Glutamine (entries 1 to 233 of 933)

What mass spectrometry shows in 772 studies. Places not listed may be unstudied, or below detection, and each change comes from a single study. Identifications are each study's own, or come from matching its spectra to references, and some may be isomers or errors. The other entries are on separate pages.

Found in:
* blood plasma (Homo sapiens); 77 studies
* blood serum (Homo sapiens); 43 studies
* liver (Mus musculus); 42 studies
* blood serum (Mus musculus); 40 studies
* blood plasma (Mus musculus); 30 studies
* heart (Mus musculus); 20 studies
* urine (Homo sapiens); 19 studies
* feces (Homo sapiens); 13 studies
* infected red blood cells (Plasmodium falciparum with Homo sapiens); 12 studies
* kidney (Mus musculus); 11 studies
* lung (Mus musculus); 11 studies
* cecal contents (Mus musculus); 11 studies
* cultured cells (Escherichia coli); 10 studies
* brain (Mus musculus); 10 studies
* skeletal muscle (Mus musculus); 10 studies
* feces (Mus musculus); 10 studies
* bone marrow-derived macrophages (Mus musculus); 8 studies
* gastrocnemius muscle (Mus musculus); 8 studies
* liver (Rattus norvegicus); 8 studies
* cerebrospinal fluid (Homo sapiens); 7 studies
* K562 cells (Homo sapiens); 7 studies
* cultured cells (Saccharomyces cerevisiae); 7 studies
* MDA-MB-231 cells (Homo sapiens); 6 studies
* red blood cells (Homo sapiens); 6 studies
* liver (Homo sapiens); 6 studies
* MCF-7 cells (Homo sapiens); 6 studies
* cerebrospinal fluid (Mus musculus); 6 studies
* hippocampus (Mus musculus); 6 studies
* blood plasma (Rattus norvegicus); 6 studies
* saliva (Homo sapiens); 5 studies
* retina (Mus musculus); 5 studies
* CD8 T cells (Mus musculus); 5 studies
* urine (Mus musculus); 5 studies
* spleen (Mus musculus); 5 studies
* feces (microbial community with Homo sapiens); 5 studies
* HEK293T cells (Homo sapiens); 4 studies
* blood (Homo sapiens); 4 studies
* left ventricle (Homo sapiens); 4 studies
* A549 cells (Homo sapiens); 4 studies
* brown adipose tissue (Mus musculus); 4 studies
* blood serum (Rattus norvegicus); 4 studies
* hippocampus (Rattus norvegicus); 4 studies
* heart (Rattus norvegicus); 4 studies
* cultured cells (Synechococcus elongatus); 4 studies
* skeletal muscle (Bos taurus); 3 studies
* whole body (Drosophila melanogaster); 3 studies
* skeletal muscle (Homo sapiens); 3 studies
* breast milk (Homo sapiens); 3 studies
* U2OS cells (Homo sapiens); 3 studies
* HEK293 cells (Homo sapiens); 3 studies
* cultured cells (Komagataella phaffii); 3 studies
* leaf (Lactuca sativa); 3 studies
* small intestine contents (Mus musculus); 3 studies
* peritoneal macrophages (Mus musculus); 3 studies
* quadriceps muscle (Mus musculus); 3 studies
* colon (Mus musculus); 3 studies
* cecum (Mus musculus); 3 studies
* cortex (Mus musculus); 3 studies
* cultured cells (Salmonella enterica); 3 studies
* cultured cells (Streptococcus mutans); 3 studies
* leaf (Zea mays); 3 studies
* feces (microbial community with Mus musculus); 3 studies
* shoot (Arabidopsis thaliana); 2 studies
* seedling (Arabidopsis thaliana); 2 studies
* whole plant (Arabidopsis thaliana); 2 studies
* leaf (Arabidopsis thaliana); 2 studies
* root (Arabidopsis thaliana); 2 studies
* uterine fluid (Bos taurus); 2 studies
* L1 larva (Caenorhabditis elegans); 2 studies
* blood serum (Canis lupus familiaris); 2 studies
* larva (Danio rerio); 2 studies
* head (Drosophila melanogaster); 2 studies
* breast cancer cell lines (Homo sapiens); 2 studies
* kidney cancer cell lines (Homo sapiens); 2 studies
* liver cancer cell lines (Homo sapiens); 2 studies
* prostate cancer cell lines (Homo sapiens); 2 studies
* stool (Homo sapiens); 2 studies
* pancreas (Homo sapiens); 2 studies
* glioma cells (Homo sapiens); 2 studies
* AML cell lines (Homo sapiens); 2 studies
* vitreous humor (Homo sapiens); 2 studies
* fibroblasts (Homo sapiens); 2 studies
* PC-3 cells (Homo sapiens); 2 studies
* multiple myeloma cells (Homo sapiens); 2 studies
* platelets (Homo sapiens); 2 studies
* CAR T cells (Homo sapiens); 2 studies
* HT-1080 cells (Homo sapiens); 2 studies
* xenograft tumor (Homo sapiens with Mus musculus); 2 studies
* A375 cells (Homo sapiens); 2 studies
* right ventricle (Homo sapiens); 2 studies
* cerebellum (Homo sapiens); 2 studies
* SEM cells (Homo sapiens); 2 studies
* embryo (Hordeum vulgare); 2 studies
* tumor interstitial fluid (Mus musculus); 2 studies
* esophagus (Mus musculus); 2 studies
* bone marrow (Mus musculus); 2 studies
* RAW264.7 cells (Mus musculus); 2 studies
* soleus muscle (Mus musculus); 2 studies
* blood (Mus musculus); 2 studies
* cecal contents (Mus musculus with Clostridium sporogenes); 2 studies
* feces (Mus musculus with Clostridium sporogenes); 2 studies
* urine (Mus musculus with Clostridium sporogenes); 2 studies
* heart ventricle (Mus musculus); 2 studies
* CD4+ T cells (Mus musculus); 2 studies
* red blood cells (Mus musculus); 2 studies
* cerebral cortex (Mus musculus); 2 studies
* microglia (Mus musculus); 2 studies
* colon contents (Mus musculus); 2 studies
* small intestine (Mus musculus); 2 studies
* frontal cortex (Mus musculus); 2 studies
* H9c2 cells (Rattus norvegicus); 2 studies
* hypothalamus (Rattus norvegicus); 2 studies
* brain (Rattus norvegicus); 2 studies
* right ventricle (Rattus norvegicus); 2 studies
* lung (Rattus norvegicus); 2 studies
* cultured cells (Staphylococcus aureus); 2 studies
* sea ice (microbial community); 2 studies
* seawater (microbial community); 2 studies
* cultured cells (Acinetobacter johnsonii); 1 study
* cultured cells (Acinetobacter radioresistens); 1 study
* eggs (Aedes albopictus); 1 study
* onion (Allium cepa); 1 study
* edible part (Allium cepa); 1 study
* several tissues (Allium macrostemon); 1 study
* edible part (Allium sativum); 1 study
* cultured cells (Alternaria sp.); 1 study
* whole animal (Aphaenogaster picea); 1 study
* whole body (Apis mellifera); 1 study
* gut (Apis mellifera); 1 study
* brain (Apis mellifera); 1 study
* seedling shoots (Arabidopsis thaliana); 1 study
* inflorescence (Arabidopsis thaliana); 1 study
* mixed tissues (Ardisia japonica); 1 study
* cultured cells (Auxenochlorella protothecoides); 1 study
* merozoites (Babesia divergens); 1 study
* cultured cells (Bacillus subtilis); 1 study
* cultured cells (Bacteroides thetaiotaomicron); 1 study
* cultured cells (Beauveria bassiana); 1 study
* edible part (Beta vulgaris); 1 study
* blood serum (Bos indicus); 1 study
* beef (Bos taurus); 1 study
* blood serum (Bos taurus); 1 study
* blood plasma (Bos taurus); 1 study
* hypocotyl explant (Brassica napus); 1 study
* root (Brassica napus with Plasmodiophora brassicae); 1 study
* seedling (Brassica napus with Plasmodiophora brassicae); 1 study
* leaf (Brassica nigra); 1 study
* cauliflower (Brassica oleracea); 1 study
* cultured cells (Breviolum minutum); 1 study
* whole animal (Caenorhabditis elegans); 1 study
* cultured cells (Candida albicans); 1 study
* duodenum (Canis lupus familiaris); 1 study
* ileum (Canis lupus familiaris); 1 study
* biceps femoris muscle (Canis lupus familiaris); 1 study
* long digital extensor muscle (Canis lupus familiaris); 1 study
* MDCK cells (Canis lupus familiaris); 1 study
* blood plasma (Canis lupus familiaris); 1 study
* feces (Canis lupus familiaris); 1 study
* blood plasma (Capra hircus); 1 study
* milk (Capra hircus); 1 study
* edible part (Capsicum annuum); 1 study
* mixed tissues (Carica papaya); 1 study
* protonema (Ceratodon purpureus); 1 study
* hemolymph (Cherax tenuimanus); 1 study
* plant tissue (Clematis chinensis); 1 study
* cultured cells (Cobetia sp.); 1 study
* plant tissue (Coptis chinensis); 1 study
* several tissues (Coriandrum sativum); 1 study
* mother bulb (Corydalis yanhusuo); 1 study
* son bulb (Corydalis yanhusuo); 1 study
* cultured cells (Cryptococcus neoformans); 1 study
* plant tissue (Cucurbita moschata); 1 study
* root (Cynodon transvaalensis with Belonolaimus longicaudatus); 1 study
* whole larva (Danio rerio); 1 study
* embryo (Danio rerio); 1 study
* liver (Danio rerio); 1 study
* edible part (Daucus carota); 1 study
* larva (Drosophila melanogaster); 1 study
* whole body (Drosophila pseudoobscura); 1 study
* whole body (Drosophila sechellia); 1 study
* whole body (Drosophila simulans); 1 study
* larva (Duponchelia fovealis); 1 study
* larva (Duponchelia fovealis with Beauveria bassiana); 1 study
* cultured cells (Eggerthella lenta); 1 study
* fruit (Eriobotrya japonica); 1 study
* feces (Felis catus); 1 study
* edible part (Fragaria x ananassa); 1 study
* fruit (Fragaria x ananassa); 1 study
* cultured cells (Fragilariopsis cylindrus); 1 study
* cultured cells (Fusobacterium nucleatum); 1 study
* plant tissue (Ginkgo biloba); 1 study
* latex (Hevea brasiliensis); 1 study
* autonomic ganglia cancer cell lines (Homo sapiens); 1 study
* biliary tract cancer cell lines (Homo sapiens); 1 study
* bone cancer cell lines (Homo sapiens); 1 study
* central nervous system cancer cell lines (Homo sapiens); 1 study
* endometrium cancer cell lines (Homo sapiens); 1 study
* haematopoietic and lymphoid cancer cell lines (Homo sapiens); 1 study
* large intestine cancer cell lines (Homo sapiens); 1 study
* lung cancer cell lines (Homo sapiens); 1 study
* esophagus cancer cell lines (Homo sapiens); 1 study
* ovary cancer cell lines (Homo sapiens); 1 study
* pancreas cancer cell lines (Homo sapiens); 1 study
* pleura cancer cell lines (Homo sapiens); 1 study
* salivary gland cancer cell lines (Homo sapiens); 1 study
* skin cancer cell lines (Homo sapiens); 1 study
* soft tissue cancer cell lines (Homo sapiens); 1 study
* stomach cancer cell lines (Homo sapiens); 1 study
* thyroid cancer cells (Homo sapiens); 1 study
* upper aerodigestive tract cancer cell lines (Homo sapiens); 1 study
* urinary tract cancer cells (Homo sapiens); 1 study
* meconium (Homo sapiens); 1 study
* vaginal fluid (Homo sapiens); 1 study
* colon (Homo sapiens); 1 study
* SNU-668 cells (Homo sapiens); 1 study
* natural killer cells (Homo sapiens); 1 study
* milk (Homo sapiens); 1 study
* MDA-MB-468 cells (Homo sapiens); 1 study
* scalp (Homo sapiens); 1 study
* Jurkat cells (Homo sapiens); 1 study
* glioblastoma stem cells (Homo sapiens); 1 study
* small airway epithelial cells (Homo sapiens with Human metapneumovirus); 1 study
* armpit skin surface (Homo sapiens); 1 study
* HL-60 cells (Homo sapiens); 1 study
* pancreatic cyst fluid (Homo sapiens); 1 study
* prostate (Homo sapiens); 1 study
* bone marrow plasma (Homo sapiens); 1 study
* lung fibroblasts (Homo sapiens); 1 study
* muscle (Homo sapiens); 1 study
* HT-29 cells (Homo sapiens); 1 study
* HepG2 cells (Homo sapiens); 1 study
* B-cell ALL cell lines (Homo sapiens); 1 study
* B-cell lymphoma cell lines (Homo sapiens); 1 study